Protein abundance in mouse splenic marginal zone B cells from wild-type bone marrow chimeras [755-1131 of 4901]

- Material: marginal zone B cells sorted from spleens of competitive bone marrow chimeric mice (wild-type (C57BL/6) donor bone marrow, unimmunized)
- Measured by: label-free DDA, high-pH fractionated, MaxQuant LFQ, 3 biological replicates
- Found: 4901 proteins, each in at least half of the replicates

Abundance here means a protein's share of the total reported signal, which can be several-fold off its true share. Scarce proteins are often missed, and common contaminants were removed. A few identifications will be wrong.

gene	name	amount (%)	seen in
Sars1	Serine--tRNA ligase, cytoplasmic	0.017	3/3
Q9D937	Uncharacterized protein C11orf98 homolog	0.017	3/3
Prkacb	cAMP-dependent protein kinase catalytic subunit beta	0.017	3/3
Ndufs5	NADH dehydrogenase [ubiquinone] iron-sulfur protein 5	0.017	3/3
Pak2	Serine/threonine-protein kinase PAK 2	0.017	3/3
Sec61a1/Sec61a2	Protein transport protein Sec61 subunit alpha isoform 1	0.017	3/3
Cfdp1	Craniofacial development protein 1	0.017	3/3
Snrpb2	U2 small nuclear ribonucleoprotein B''	0.017	3/3
Cox5b	Cytochrome c oxidase subunit 5B, mitochondrial	0.017	3/3
Erp44	Endoplasmic reticulum resident protein 44	0.017	3/3
Adsl	Adenylosuccinate lyase	0.017	3/3
Psap	Prosaposin	0.017	3/3
Stat3	Signal transducer and activator of transcription 3	0.017	3/3
Fis1	Mitochondrial fission 1 protein	0.017	3/3
S100a11	Protein S100-A11	0.017	3/3
Pygb	Glycogen phosphorylase, brain form	0.016	3/3
Dnaja2	DnaJ homolog subfamily A member 2	0.016	3/3
Ndufa10	NADH dehydrogenase [ubiquinone] 1 alpha subcomplex subunit 10, mitochondrial	0.016	3/3
Rtn3	Reticulon-3	0.016	3/3
Pdcd10	Programmed cell death protein 10	0.016	3/3
Psmd1	26S proteasome non-ATPase regulatory subunit 1	0.016	3/3
Ndufv1	NADH dehydrogenase [ubiquinone] flavoprotein 1, mitochondrial	0.016	3/3
Gmfg	Glia maturation factor gamma	0.016	3/3
Pcnp	PEST proteolytic signal-containing nuclear protein	0.016	3/3
Prpsap2	Phosphoribosyl pyrophosphate synthase-associated protein 2	0.016	3/3
Exosc10	Exosome complex component 10	0.016	3/3
Coro1b	Coronin-1B	0.016	3/3
Cnbp	CCHC-type zinc finger nucleic acid binding protein	0.016	3/3
Psmc1	26S proteasome regulatory subunit 4	0.016	3/3
Ppa1	Inorganic pyrophosphatase	0.016	3/3
Cdc37	Hsp90 co-chaperone Cdc37	0.016	3/3
Oat	Ornithine aminotransferase, mitochondrial	0.016	3/3
Cat	Catalase	0.016	3/3
Las1l	Ribosomal biogenesis protein LAS1L	0.016	3/3
Ndufa5	NADH dehydrogenase [ubiquinone] 1 alpha subcomplex subunit 5	0.016	3/3
Srrm1	Serine/arginine repetitive matrix protein 1	0.016	3/3
Ccar1	Cell division cycle and apoptosis regulator protein 1	0.016	3/3
Ndufs1	NADH-ubiquinone oxidoreductase 75 kDa subunit, mitochondrial	0.016	3/3
Chd4	Chromodomain-helicase-DNA-binding protein 4	0.016	3/3
Psmd5	26S proteasome non-ATPase regulatory subunit 5	0.016	3/3
Eif3a	Eukaryotic translation initiation factor 3 subunit A	0.016	3/3
Rps15	Small ribosomal subunit protein uS19	0.016	3/3
Ctbp1	C-terminal-binding protein 1	0.016	3/3
Apobec3	DNA dC->dU-editing enzyme APOBEC-3	0.016	3/3
Arhgap17	Rho GTPase-activating protein 17	0.016	3/3
Uchl3/Uchl4	Ubiquitin carboxyl-terminal hydrolase isozyme L3	0.016	3/3
Ndufa9	NADH dehydrogenase [ubiquinone] 1 alpha subcomplex subunit 9, mitochondrial	0.016	3/3
Stat5a	Signal transducer and activator of transcription 5A	0.016	3/3
Coq6	Ubiquinone biosynthesis monooxygenase COQ6, mitochondrial	0.016	3/3
Hadh	Hydroxyacyl-coenzyme A dehydrogenase, mitochondrial	0.016	3/3
Acads	Short-chain specific acyl-CoA dehydrogenase, mitochondrial	0.016	3/3
Poldip3	Polymerase delta-interacting protein 3	0.016	3/3
Rsl1d1	Ribosomal L1 domain-containing protein 1	0.016	3/3
Ndufa6	NADH dehydrogenase [ubiquinone] 1 alpha subcomplex subunit 6	0.016	3/3
Cyfip2	Cytoplasmic FMR1-interacting protein 2	0.015	3/3
Acin1	Apoptotic chromatin condensation inducer in the nucleus	0.015	3/3
Gnb2	Guanine nucleotide-binding protein G(I)/G(S)/G(T) subunit beta-2	0.015	3/3
Cpne1	Copine-1	0.015	3/3
Nasp	Nuclear autoantigenic sperm protein	0.015	3/3
Cndp2	Cytosolic non-specific dipeptidase	0.015	3/3
Cdv3	Protein CDV3	0.015	3/3
Eif3g	Eukaryotic translation initiation factor 3 subunit G	0.015	3/3
Eif3k	Eukaryotic translation initiation factor 3 subunit K	0.015	3/3
Psmd13	26S proteasome non-ATPase regulatory subunit 13	0.015	3/3
Edf1	Endothelial differentiation-related factor 1	0.015	3/3
Cd22	B-cell receptor CD22	0.015	3/3
P01864	Ig gamma-2A chain C region secreted form	0.015	3/3
Elob	Elongin-B	0.015	3/3
Cyba	Cytochrome b-245 light chain	0.015	3/3
Trnt1	CCA tRNA nucleotidyltransferase 1, mitochondrial	0.015	3/3
Rab18	Ras-related protein Rab-18	0.015	3/3
Ncf4	Neutrophil cytosol factor 4	0.015	3/3
Eif1ax	Eukaryotic translation initiation factor 1A, X-chromosomal	0.015	3/3
Parp3	Protein mono-ADP-ribosyltransferase PARP3	0.015	3/3
Ube2m	NEDD8-conjugating enzyme Ubc12	0.015	3/3
Bclaf1	Bcl-2-associated transcription factor 1	0.015	3/3
RTRAF	RNA transcription, translation and transport factor protein	0.015	3/3
Rprd1b	Regulation of nuclear pre-mRNA domain-containing protein 1B	0.015	3/3
Cbfb	Core-binding factor subunit beta	0.015	3/3
Snd1	Staphylococcal nuclease domain-containing protein 1	0.015	3/3
Gpd2	Glycerol-3-phosphate dehydrogenase, mitochondrial	0.015	3/3
Tmod3	Tropomodulin-3	0.015	3/3
Kars1	Lysine--tRNA ligase	0.015	3/3
Smarcc2	SWI/SNF complex subunit SMARCC2	0.015	3/3
Pdxk	Pyridoxal kinase	0.015	3/3
Nudc	Nuclear migration protein nudC	0.015	3/3
Ly6d	Lymphocyte antigen 6D	0.015	3/3
Chtop	Chromatin target of PRMT1 protein	0.015	3/3
Actr1a	Alpha-centractin	0.015	3/3
Copa	Coatomer subunit alpha	0.015	3/3
Pax5	Paired box protein Pax-5	0.015	3/3
Inpp5d	Phosphatidylinositol 3,4,5-trisphosphate 5-phosphatase 1	0.015	3/3
Fnbp1	Formin-binding protein 1	0.015	3/3
Capn1	Calpain-1 catalytic subunit	0.015	3/3
Irgm1	Immunity-related GTPase family M protein 1	0.015	3/3
Eml4	Echinoderm microtubule-associated protein-like 4	0.015	3/3
Tpd52	Tumor protein D52	0.015	3/3
Ptk2b	Protein-tyrosine kinase 2-beta	0.014	3/3
Qdpr	Dihydropteridine reductase	0.014	3/3
Lsm4	U6 snRNA-associated Sm-like protein LSm4	0.014	3/3
Strbp	Spermatid perinuclear RNA-binding protein	0.014	3/3
Dis3	Exosome complex exonuclease RRP44	0.014	3/3
Farsb	Phenylalanine--tRNA ligase beta subunit	0.014	3/3
Ndufb4	NADH dehydrogenase [ubiquinone] 1 beta subcomplex subunit 4	0.014	3/3
Psmd3	26S proteasome non-ATPase regulatory subunit 3	0.014	3/3
Acp1	Low molecular weight phosphotyrosine protein phosphatase	0.014	3/3
Tmx3	Protein disulfide-isomerase TMX3	0.014	3/3
Kctd12	BTB/POZ domain-containing protein KCTD12	0.014	3/3
Dazap1	DAZ-associated protein 1	0.014	3/3
Nckap1l	Nck-associated protein 1-like	0.014	3/3
Ap5b1	AP-5 complex subunit beta-1	0.014	3/3
Clta	Clathrin light chain A	0.014	3/3
Cirbp	Cold-inducible RNA-binding protein	0.014	3/3
Smu1	WD40 repeat-containing protein SMU1	0.014	3/3
Pnkp	Bifunctional polynucleotide phosphatase/kinase	0.014	3/3
Lpxn	Leupaxin	0.014	3/3
Mtdh	Protein LYRIC	0.014	3/3
Cbx1	Chromobox protein homolog 1	0.014	3/3
Anxa4	Annexin A4	0.014	3/3
Hmox2	Heme oxygenase 2	0.014	3/3
Cstf2	Cleavage stimulation factor subunit 2	0.014	3/3
Rab14	Ras-related protein Rab-14	0.014	3/3
Myo1g	Unconventional myosin-Ig	0.014	3/3
Mpdu1	Mannose-P-dolichol utilization defect 1 protein	0.014	3/3
Ndufs4	NADH dehydrogenase [ubiquinone] iron-sulfur protein 4, mitochondrial	0.014	3/3
Dnttip2	Deoxynucleotidyltransferase terminal-interacting protein 2	0.014	3/3
Tpm4	Tropomyosin alpha-4 chain	0.014	3/3
Echs1	Enoyl-CoA hydratase, mitochondrial	0.014	3/3
Prpf40a	Pre-mRNA-processing factor 40 homolog A	0.014	3/3
Rbm3	RNA-binding protein 3	0.014	3/3
Vps29	Vacuolar protein sorting-associated protein 29	0.014	3/3
Smc1a	Structural maintenance of chromosomes protein 1A	0.014	3/3
Sash3	SAM and SH3 domain-containing protein 3	0.014	3/3
Usp5	Ubiquitin carboxyl-terminal hydrolase 5	0.014	3/3
Idh2	Isocitrate dehydrogenase [NADP], mitochondrial	0.014	3/3
Arl8b	ADP-ribosylation factor-like protein 8B	0.014	3/3
Scamp2	Secretory carrier-associated membrane protein 2	0.014	3/3
Usp39	Ubiquitin carboxyl-terminal hydrolase 39	0.014	3/3
Dpysl2	Dihydropyrimidinase-related protein 2	0.014	3/3
Ndufs8	NADH dehydrogenase [ubiquinone] iron-sulfur protein 8, mitochondrial	0.014	3/3
Gimap7	GTPase, IMAP family member 7	0.014	3/3
Xrn2	5'-3' exoribonuclease 2	0.014	3/3
Gpd1l	Glycerol-3-phosphate dehydrogenase 1-like protein	0.014	3/3
Zc3h6	Zinc finger CCCH domain-containing protein 6	0.014	3/3
Wdr12	Ribosome biogenesis protein WDR12	0.014	3/3
Myg1	MYG1 exonuclease	0.014	3/3
Eif3f	Eukaryotic translation initiation factor 3 subunit F	0.013	3/3
Eif6	Eukaryotic translation initiation factor 6	0.013	3/3
Lasp1	LIM and SH3 domain protein 1	0.013	3/3
Sec13	Protein SEC13 homolog	0.013	3/3
Sec22b	Vesicle-trafficking protein SEC22b	0.013	3/3
Sptan1	Spectrin alpha chain, non-erythrocytic 1	0.013	3/3
Plgrkt	Plasminogen receptor (KT)	0.013	3/3
Pgm1	Phosphoglucomutase-1	0.013	3/3
Umps	Uridine 5'-monophosphate synthase	0.013	3/3
Chmp4b	Charged multivesicular body protein 4b	0.013	3/3
Pspc1	Paraspeckle component 1	0.013	3/3
Purb	Transcriptional regulator protein Pur-beta	0.013	3/3
Exosc6	Exosome complex component MTR3	0.013	3/3
Cisd1	CDGSH iron-sulfur domain-containing protein 1	0.013	3/3
Scly	Selenocysteine lyase	0.013	3/3
Vrk1	Serine/threonine-protein kinase VRK1	0.013	3/3
Dpp3	Dipeptidyl peptidase 3	0.013	3/3
Arf4	ADP-ribosylation factor 4	0.013	2/3
Btk	Tyrosine-protein kinase BTK	0.013	3/3
Ndufa13	NADH dehydrogenase [ubiquinone] 1 alpha subcomplex subunit 13	0.013	3/3
Zranb2	Zinc finger Ran-binding domain-containing protein 2	0.013	3/3
Pmm2	Phosphomannomutase 2	0.013	3/3
Tap1	Antigen peptide transporter 1	0.013	3/3
Abce1	ATP-binding cassette sub-family E member 1	0.013	3/3
Nolc1	Nucleolar and coiled-body phosphoprotein 1	0.013	3/3
Phf5a	PHD finger-like domain-containing protein 5A	0.013	3/3
Smap	Small acidic protein	0.013	3/3
Ddx46	Probable ATP-dependent RNA helicase DDX46	0.013	3/3
Psmc3	26S proteasome regulatory subunit 6A	0.013	3/3
Paox	Peroxisomal N(1)-acetyl-spermine/spermidine oxidase	0.013	3/3
Ddx18	ATP-dependent RNA helicase DDX18	0.013	3/3
Eif3i	Eukaryotic translation initiation factor 3 subunit I	0.013	3/3
Psmc5	26S proteasome regulatory subunit 8	0.013	3/3
Rab8a	Ras-related protein Rab-8A	0.013	3/3
Safb2	Scaffold attachment factor B2	0.013	3/3
Adk	Adenosine kinase	0.013	3/3
Uggt1	UDP-glucose:glycoprotein glucosyltransferase 1	0.013	3/3
Glo1	Lactoylglutathione lyase	0.013	3/3
Dbi	Acyl-CoA-binding protein	0.013	3/3
Wdfy4	WD repeat- and FYVE domain-containing protein 4	0.013	3/3
Tbca	Tubulin-specific chaperone A	0.013	3/3
Wasf2	Actin-binding protein WASF2	0.013	3/3
Ethe1	Persulfide dioxygenase ETHE1, mitochondrial	0.013	3/3
Selenoh	Selenoprotein H	0.013	3/3
Me2	NAD-dependent malic enzyme, mitochondrial	0.013	3/3
Nutf2	Nuclear transport factor 2	0.013	3/3
Mtx2	Metaxin-2	0.013	3/3
Fmnl1	Formin-like protein 1	0.013	3/3
Sting1	Stimulator of interferon genes protein	0.013	3/3
Snx3	Sorting nexin-3	0.013	3/3
Rps29	Small ribosomal subunit protein uS14	0.013	3/3
Aaas	Aladin	0.013	3/3
Mtarc2	Mitochondrial amidoxime reducing component 2	0.013	3/3
Psmd4	26S proteasome non-ATPase regulatory subunit 4	0.013	3/3
Acss1	Acetyl-coenzyme A synthetase 2-like, mitochondrial	0.013	3/3
Sart3	Spliceosome associated factor 3, U4/U6 recycling protein	0.012	3/3
Tmx1	Thioredoxin-related transmembrane protein 1	0.012	3/3
Rnps1	RNA-binding protein with serine-rich domain 1	0.012	3/3
Mlec	Malectin	0.012	3/3
Arcn1	Coatomer subunit delta	0.012	3/3
Ppp2ca	Serine/threonine-protein phosphatase 2A catalytic subunit alpha isoform	0.012	3/3
Gimap1	GTPase IMAP family member 1	0.012	3/3
Rcsd1	CapZ-interacting protein	0.012	3/3
Trir	Telomerase RNA component interacting RNase	0.012	3/3
Tpr	Nucleoprotein TPR	0.012	3/3
Limd2	LIM domain-containing protein 2	0.012	3/3
Spcs1	Signal peptidase complex subunit 1	0.012	3/3
Znf706	Zinc finger protein 706	0.012	3/3
Vapb	Vesicle-associated membrane protein-associated protein B	0.012	3/3
Ssr4	Translocon-associated protein subunit delta	0.012	3/3
Eif3l	Eukaryotic translation initiation factor 3 subunit L	0.012	3/3
Cdc5l	Cell division cycle 5-like protein	0.012	3/3
Trmt112	Multifunctional methyltransferase subunit TRM112-like protein	0.012	3/3
Aifm1	Apoptosis-inducing factor 1, mitochondrial	0.012	3/3
Ppid	Peptidyl-prolyl cis-trans isomerase D	0.012	3/3
Pds5a	Sister chromatid cohesion protein PDS5 homolog A	0.012	3/3
Dnpep	Aspartyl aminopeptidase	0.012	3/3
Sbds	Ribosome maturation protein SBDS	0.012	3/3
Pgrmc2	Membrane-associated progesterone receptor component 2	0.012	3/3
Ogdh	2-oxoglutarate dehydrogenase complex component E1	0.012	3/3
Pcmt1	Protein-L-isoaspartate(D-aspartate) O-methyltransferase	0.012	3/3
Exosc4	Exosome complex component RRP41	0.012	3/3
Lrpprc	Leucine-rich PPR motif-containing protein, mitochondrial	0.012	3/3
Ppm1g	Protein phosphatase 1G	0.012	3/3
RtcA	RNA 3'-terminal phosphate cyclase	0.012	3/3
Paics	Bifunctional phosphoribosylaminoimidazole carboxylase/phosphoribosylaminoimidazole succinocarboxamide synthetase	0.012	3/3
Uqcrh	Cytochrome b-c1 complex subunit 6, mitochondrial	0.012	3/3
Usp7	Ubiquitin carboxyl-terminal hydrolase 7	0.012	3/3
Prpf31	U4/U6 small nuclear ribonucleoprotein Prp31	0.012	3/3
Eif2s2	Eukaryotic translation initiation factor 2 subunit 2	0.012	3/3
Ndufb8	NADH dehydrogenase [ubiquinone] 1 beta subcomplex subunit 8, mitochondrial	0.012	3/3
Casp1	Caspase-1	0.012	3/3
Ndufs6	NADH dehydrogenase [ubiquinone] iron-sulfur protein 6, mitochondrial	0.012	3/3
Ndufv2	NADH dehydrogenase [ubiquinone] flavoprotein 2, mitochondrial	0.012	3/3
Cops2	COP9 signalosome complex subunit 2	0.012	3/3
Caprin1	Caprin-1	0.012	3/3
Atp6v1a	V-type proton ATPase catalytic subunit A	0.012	3/3
Snw1	SNW domain-containing protein 1	0.012	3/3
Ndufb3	NADH dehydrogenase [ubiquinone] 1 beta subcomplex subunit 3	0.012	3/3
Hsf1	Heat shock factor protein 1	0.012	3/3
Ncbp1	Nuclear cap-binding protein subunit 1	0.012	3/3
Rab2a	Ras-related protein Rab-2A	0.012	3/3
Gimap9	GTPase IMAP family member 9	0.012	3/3
Idh3g	Isocitrate dehydrogenase [NAD] subunit gamma 1, mitochondrial	0.012	3/3
Acad9	Complex I assembly factor ACAD9, mitochondrial	0.012	3/3
Rangap1	Ran GTPase-activating protein 1	0.012	3/3
Slc28a2	Sodium/nucleoside cotransporter 2	0.012	3/3
Map4	Microtubule-associated protein 4	0.012	3/3
Ap1b1	AP-1 complex subunit beta-1	0.012	3/3
Lyn	Tyrosine-protein kinase Lyn	0.012	3/3
Blvra	Biliverdin reductase A	0.012	3/3
Eif3e	Eukaryotic translation initiation factor 3 subunit E	0.012	3/3
Ssr1	Translocon-associated protein subunit alpha	0.012	3/3
Bcap31	B-cell receptor-associated protein 31	0.012	3/3
Eif4e	Eukaryotic translation initiation factor 4E	0.012	3/3
Kynu	Kynureninase	0.012	3/3
Btf3	Transcription factor BTF3	0.012	3/3
Npm3	Nucleoplasmin-3	0.012	3/3
Rab43	Ras-related protein Rab-43	0.012	3/3
Unc93b1	Protein unc-93 homolog B1	0.011	3/3
Myof	Myoferlin	0.011	3/3
Usp14	Ubiquitin carboxyl-terminal hydrolase 14	0.011	3/3
Calu	Calumenin	0.011	3/3
Bcat2	Branched-chain-amino-acid aminotransferase, mitochondrial	0.011	3/3
Glrx3	Glutaredoxin-3	0.011	3/3
Sptbn1	Spectrin beta chain, non-erythrocytic 1	0.011	3/3
Pgp	Glycerol-3-phosphate phosphatase	0.011	3/3
Farsa	Phenylalanine--tRNA ligase alpha subunit	0.011	3/3
Nherf1	Na(+)/H(+) exchange regulatory cofactor NHE-RF1	0.011	3/3
Txndc17	Thioredoxin domain-containing protein 17	0.011	3/3
Ttn	Titin	0.011	3/3
Cbr1	Carbonyl reductase [NADPH] 1	0.011	3/3
Pld4	5'-3' exonuclease PLD4	0.011	3/3
Sfxn3	Sideroflexin-3	0.011	3/3
Eprs1	Bifunctional glutamate/proline--tRNA ligase	0.011	3/3
Bcas2	Pre-mRNA-splicing factor SPF27	0.011	3/3
Acly	ATP-citrate synthase	0.011	3/3
Vps11	Vacuolar protein sorting-associated protein 11 homolog	0.011	3/3
Mfap1b/Mfap1a	Microfibrillar-associated protein 1B	0.011	3/3
Tmed7	Transmembrane emp24 domain-containing protein 7	0.011	3/3
Ighd	Ig delta chain C region secreted form	0.011	3/3
Ubtf	Nucleolar transcription factor 1	0.011	3/3
Bin2	Bridging integrator 2	0.011	3/3
Dock8	Dedicator of cytokinesis protein 8	0.011	3/3
Hsd17b8	(3R)-3-hydroxyacyl-CoA dehydrogenase	0.011	3/3
Pik3ap1	Phosphoinositide 3-kinase adapter protein 1	0.011	3/3
Tcerg1	Transcription elongation regulator 1	0.011	3/3
Cops4	COP9 signalosome complex subunit 4	0.011	3/3
Celsr1	Cadherin EGF LAG seven-pass G-type receptor 1	0.011	2/3
Glrx	Glutaredoxin-1	0.011	3/3
Grap	GRB2-related adapter protein	0.011	3/3
Strap	Serine-threonine kinase receptor-associated protein	0.011	3/3
Snrnp40	U5 small nuclear ribonucleoprotein 40 kDa protein	0.011	3/3
Cmpk2	UMP-CMP kinase 2, mitochondrial	0.011	3/3
Eloc	Elongin-C	0.011	3/3
Ppp1r7	Protein phosphatase 1 regulatory subunit 7	0.011	3/3
Sgpl1	Sphingosine-1-phosphate lyase 1	0.011	3/3
Eif4g1	Eukaryotic translation initiation factor 4 gamma 1	0.011	3/3
Rps6ka3	Ribosomal protein S6 kinase alpha-3	0.011	3/3
Mtap	S-methyl-5'-thioadenosine phosphorylase	0.011	3/3
Ptbp1	Polypyrimidine tract-binding protein 1	0.011	3/3
Ranbp3	Ran-binding protein 3	0.011	3/3
Sdhb	Succinate dehydrogenase [ubiquinone] iron-sulfur subunit, mitochondrial	0.011	3/3
Blnk	B-cell linker protein	0.011	3/3
Dnajb11	DnaJ homolog subfamily B member 11	0.011	3/3
Mat2b	Methionine adenosyltransferase 2 subunit beta	0.011	3/3
Fam98b	Protein FAM98B	0.011	3/3
Smarcd2	SWI/SNF-related matrix-associated actin-dependent regulator of chromatin subfamily D member 2	0.011	3/3
Xrcc6	X-ray repair cross-complementing protein 6	0.011	3/3
Polr2b	DNA-directed RNA polymerase II subunit RPB2	0.011	3/3
Nudt5	ADP-sugar pyrophosphatase	0.011	3/3
Pqbp1	Polyglutamine-binding protein 1	0.011	3/3
Arf5	ADP-ribosylation factor 5	0.011	3/3
Dlat	Dihydrolipoyllysine-residue acetyltransferase component of pyruvate dehydrogenase complex, mitochondrial	0.011	3/3
Apeh	Acylamino-acid-releasing enzyme	0.011	3/3
Pds5b	Sister chromatid cohesion protein PDS5 homolog B	0.011	3/3
Chchd2	Coiled-coil-helix-coiled-coil-helix domain-containing protein 2	0.011	3/3
Rras2	Ras-related protein R-Ras2	0.011	3/3
Lman2	Vesicular integral-membrane protein VIP36	0.011	3/3
Dguok	Deoxyguanosine kinase, mitochondrial	0.011	3/3
Polr2h	DNA-directed RNA polymerases I, II, and III subunit RPABC3	0.011	3/3
Vps35	Vacuolar protein sorting-associated protein 35	0.011	3/3
Hk1	Hexokinase-1	0.011	3/3
Smarca4	SWI/SNF-related matrix-associated actin-dependent regulator of chromatin subfamily A member 4	0.011	3/3
Etf1	Eukaryotic peptide chain release factor subunit 1	0.011	3/3
Ndufb7	NADH dehydrogenase [ubiquinone] 1 beta subcomplex subunit 7	0.011	3/3
Czib	CXXC motif containing zinc binding protein	0.011	3/3
Vps4b	Vacuolar protein sorting-associated protein 4B	0.011	3/3
Dnm2	Dynamin-2	0.011	3/3
Phpt1	14 kDa phosphohistidine phosphatase	0.011	3/3
Tmem43	Transmembrane protein 43	0.011	3/3
Prpf6	Pre-mRNA-processing factor 6	0.011	3/3
Cbx5	Chromobox protein homolog 5	0.011	3/3
Ppp6c	Serine/threonine-protein phosphatase 6 catalytic subunit	0.011	3/3
Gabpa	GA-binding protein alpha chain	0.011	3/3
Rpa1	Replication protein A 70 kDa DNA-binding subunit	0.011	3/3
Wipf1	WAS/WASL-interacting protein family member 1	0.011	3/3
Ggct	Gamma-glutamylcyclotransferase	0.011	3/3
Cds2	Phosphatidate cytidylyltransferase 2	0.011	3/3
G6pdx	Glucose-6-phosphate 1-dehydrogenase X	0.011	3/3
Dync1h1	Cytoplasmic dynein 1 heavy chain 1	0.01	3/3
Arhgap45	Rho GTPase-activating protein 45	0.01	3/3
Pcna	Proliferating cell nuclear antigen	0.01	3/3
Apmap	Adipocyte plasma membrane-associated protein	0.01	3/3
Ola1	Obg-like ATPase 1	0.01	3/3
Prps2	Ribose-phosphate pyrophosphokinase 2	0.01	3/3
Ddx47	Probable ATP-dependent RNA helicase DDX47	0.01	3/3
Rel	Proto-oncogene c-Rel	0.01	3/3
Atp6v1b2	V-type proton ATPase subunit B, brain isoform	0.01	3/3
Ik	Protein Red	0.01	3/3
Snrpc	U1 small nuclear ribonucleoprotein C	0.01	3/3
Fkbp4	Peptidyl-prolyl cis-trans isomerase FKBP4	0.01	3/3
Faah	Fatty-acid amide hydrolase 1	0.01	3/3
Ndufs2	NADH dehydrogenase [ubiquinone] iron-sulfur protein 2, mitochondrial	0.01	3/3
Copg2	Coatomer subunit gamma-2	0.01	3/3
Wdr82	WD repeat-containing protein 82	0.01	3/3
Gcc2	GRIP and coiled-coil domain-containing protein 2	0.01	3/3
Prorsd1	Prolyl-tRNA synthetase associated domain-containing protein 1	0.01	3/3
Tnpo1	Transportin-1	0.01	3/3
Csnk2a1	Casein kinase II subunit alpha	0.01	3/3
Tmed9	Transmembrane emp24 domain-containing protein 9	0.01	3/3
Aldh4a1	Delta-1-pyrroline-5-carboxylate dehydrogenase, mitochondrial	0.01	3/3
Gars1	Glycine--tRNA ligase	0.01	3/3
Eif3j1/Eif3j2	Eukaryotic translation initiation factor 3 subunit J-A	0.01	3/3
Rigi	Antiviral innate immune response receptor RIG-I	0.01	3/3
Efhd2	EF-hand domain-containing protein D2	0.01	3/3
Tpd52l2	Tumor protein D54	0.01	3/3
Acaa1a/Acaa1b	3-ketoacyl-CoA thiolase A, peroxisomal	0.01	3/3
Pycard	Apoptosis-associated speck-like protein containing a CARD	0.01	3/3
Ppp2r2a	Serine/threonine-protein phosphatase 2A 55 kDa regulatory subunit B alpha isoform	0.01	3/3
Smarcb1	SWI/SNF-related matrix-associated actin-dependent regulator of chromatin subfamily B member 1	0.01	3/3